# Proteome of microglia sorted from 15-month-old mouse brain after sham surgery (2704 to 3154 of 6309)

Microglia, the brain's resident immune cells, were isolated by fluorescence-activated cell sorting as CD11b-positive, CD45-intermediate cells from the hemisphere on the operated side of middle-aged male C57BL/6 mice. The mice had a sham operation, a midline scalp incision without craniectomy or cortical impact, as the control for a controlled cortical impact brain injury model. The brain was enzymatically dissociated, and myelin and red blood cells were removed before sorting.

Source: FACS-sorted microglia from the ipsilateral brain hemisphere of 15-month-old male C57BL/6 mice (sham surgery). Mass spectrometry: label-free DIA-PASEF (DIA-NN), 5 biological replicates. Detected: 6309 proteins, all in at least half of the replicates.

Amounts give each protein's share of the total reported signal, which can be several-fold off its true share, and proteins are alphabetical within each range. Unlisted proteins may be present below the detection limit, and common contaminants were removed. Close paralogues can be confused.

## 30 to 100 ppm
• Abcd3
• Abcf1
• Abraxas2
• Acot7
• Acsl5
• Actr5
• Adam10
• Adap2
• Adgre1
• Adi1
• Adk
• Adnp
• Ago2
• Akap10
• Akap9
• Aldh16a1
• Aldh18a1
• Alg5
• Amph
• Ap1m1
• Ap3b1
• Ap3d1
• Appl2
• Arhgap12
• Arhgap4
• Arhgef1
• Arid1b
• Arid3a
• Arid4a
• Armc10
• Atg5
• Atxn2
• Atxn3
• Bach1
• Bag6
• Bcam
• Bcat2
• Bcl2l1
• Bco2
• Bicd2
• Bloc1s4
• Bloc1s5
• Btbd17
• Bzw2
• Ca4
• Cad
• Cald1
• Capn7
• Cask
• Casp3
• Casp6
• Cbr4
• Cc2d1b
• Ccdc124
• Ccdc127
• Ccdc141
• Ccdc86
• Ccnk
• Cd300a
• Cdc26
• Cdc40
• Cdc42ep4
• Cdipt
• Cdk2ap1
• Cdk5
• Cdkn2c
• Cend1
• Cep135
• Cers2
• Cetn3
• Cfh
• Chlsn
• Chmp7
• Chp1
• Chrac1
• Ciao3
• Clasrp
• Clpx
• Cnn2
• Cnot1
• Cnot7
• Cnot9
• Cntn1
• Coasy
• Commd5
• Cr1l
• Crnkl1
• Crtc1
• Crtc2
• Cstf1
• Ctdp1
• Cttnbp2nl
• Cuedc2
• Cwc27
• Cxxc5
• Dab2
• Daglb
• Dapp1
• Dctn4
• Dmap1
• Dnajc1
• Dnajc13
• Dnajc24
• Dnm1
• Dnm1l
• Dnttip1
• Dock1
• Dock10
• Dock9
• Dpm3
• Dtymk
• E2f4
• Ebna1bp2
• Echdc1
• Eef2k
• Eefsec
• Eif2ak2
• Eif4g3
• Epb41l3
• Epn1
• Ergic3
• Erlin1
• Ero1a
• Exoc3
• Exoc8
• Exog
• Exosc1
• Exosc7
• FAM120A
• Fam177a1
• Fbxo22
• Fbxo6
• Fcho2
• Fdps
• Fgd3
• Fgf2
• Fmo5
• Fnta
• Frg1
• Fto
• Fuca1
• Fyttd1
• Gak
• Galns
• Galnt1
• Gbf1
• Gbp7
• Gca
• Gfus
• Gid8
• Gigyf2
• Gla
• Gmds
• Gng7
• Gnl3
• Golga3
• Golph3
• Gpkow
• Grhpr
• Gtf3c3
• Gtf3c4
• H2-Ab1
• Hacd3
• Hccs
• Hdac3
• Hexim1
• Hint3
• Hmbox1
• Hras
• Hsdl2
• Htatsf1
• Iars1
• Idi1
• Ifi204
• Ikbkg
• Imp3
• Impdh2
• IntS13
• Itfg1
• Itm2c
• Itsn2
• Jagn1
• Junb
• Jup
• Kdm1a
• Kif13b
• Kras
• Larp4
• Larp4b
• Las1l
• Lemd2
• Lemd3
• Lgals1
• Limd2
• Lman2l
• Lnpep
• Lnpk
• Lrmda
• Ltc4s
• Luc7l
• Madd
• Mag
• Magi1
• Maip1
• Man1c1
• Manba
• Map2k2
• Map7d1
• Mapk9
• Mars1
• Max
• Mbd3
• Mcat
• Mcee
• Mcm3ap
• Mcmbp
• Mecr
• Med10
• Med21
• Med29
• Mettl26
• Mfsd10
• Mgmt
• Mical1
• Mlxipl
• Mmgt1
• Mob2
• Mre11
• Mrpl28
• Mrpl38
• Mrpl41
• Mrpl43
• Mrpl44
• Mrpl49
• Mrpl58
• Mrps26
• Mrto4
• Mthfd1l
• Mthfd2
• Mvp
• Myh10
• Myl9
• Myo9b
• Nab1
• Napb
• Nbas
• Ncan
• Ncln
• Ncoa3
• Ncor1
• Nde1
• Ndel1
• Ndufa9
• Ndufaf3
• Ndufaf7
• Ndufb2
• Nefh
• Nelfcd
• Nelfe
• Neu4
• Nip7
• Nipbl
• Nop16
• Nrdc
• Nubp1
• Nudcd2
• Nudt14
• Nudt2
• Nudt4
• Olfml3
• Opa3
• Otulin
• Oxr1
• Oxsm
• P2ry13
• Pacc1
• Pacs1
• Pacsin1
• Pafah1b2
• Pam16
• Parp14
• Pcif1
• Pcsk1n
• Pdlim2
• Pex5
• Pfkm
• Pgm5
• Pigk
• Pik3cg
• Pip4k2c
• Pitrm1
• Plekho1
• Plekho2
• Plod1
• Pml
• Poglut3
• Pogz
• Polb
• Poldip2
• Polr2i
• Ppp1r10
• Ppp3cb
• Ppp4r2
• Praf2
• Prcc
• Prex1
• Prkra
• Prpsap1
• Psmd5
• Psme3ip1
• Psmf1
• Pten
• Ptgds
• Ptgr3
• Ptpre
• Ptprj
• Pvalb
• Q9D7E4, UPF0449 protein C19orf25 homolog
• Q9D937, Uncharacterized protein C11orf98 homolog
• Rab24
• Rabgef1
• Rasa4
• Rbbp6
• Rbck1
• Rbm27
• Rcor3
• Rdh14
• Rer1
• Rfc3
• Ripk1
• Rmnd5a
• Rnf126
• Rnf214
• Rock1
• Rpl35
• Rps15
• Rps6kc1
• Rufy1
• Rufy3
• Rwdd4
• S100a10
• S100a14
• Saal1
• Scamp5
• Sec23a
• Sec61a1
• Sec62
• Sel1l
• Septin4
• Septin5
• Septin6
• Setd7
• Sfr1
• Sfswap
• Sgf29
• Sipa1l2
• Slc1a3
• Slc27a1
• Slu7
• Smarca4
• Smim8
• Smpdl3a
• Snapin
• Sp2
• Spast
• Sqstm1
• Ssu72
• St3gal5
• Stag1
• Stat3
• Stat5b
• Stk11ip
• Stk26
• Stk3
• Stn1
• Strn3
• Stx6
• Stxbp3
• Sugp1
• Taf7
• Tapbpl
• Tbc1d22a
• Tbc1d9b
• Tbrg4
• Tdrkh
• Ten1
• Terf1
• Terf2
• Tex264
• Tha1
• Timm44
• Tle5
• Tlr2
• Tlr9
• Tmem201
• Tmem33
• Tmem63a
• Tmem87a
• Tmem9b
• Tmf1
• Tmx2
• Tns1
• Tor1a
• Tor1b
• Tor3a
• Tram1
• Trappc13
• Trappc2l
• Trappc6b
• Trim14
• Trim25
• Trim33
• Trmt2a
• Trmt5
• Trmt61a
• Tsfm
• Ttc33
• Ttll12
• Txn2
• Uba3
• Ube2h
• Ube2z
• Ube3a
• Ubfd1
• Ubl4a
• Ubxn4
• Uimc1
• Uprt
• Uqcc2
• Usp19
• Usp25
• Usp9x
• Vezf1
• Vipas39
• Vmp1
• Vps35l
• Vps39
• Vps41
• Wac
• Wdr18
• Wdr26
• Wdr44
• Wiz
• Xpnpep1
• Xrcc6
• Xylb
• Yipf4
• Zc3h15
• Znf148
• Znf593
• Znf652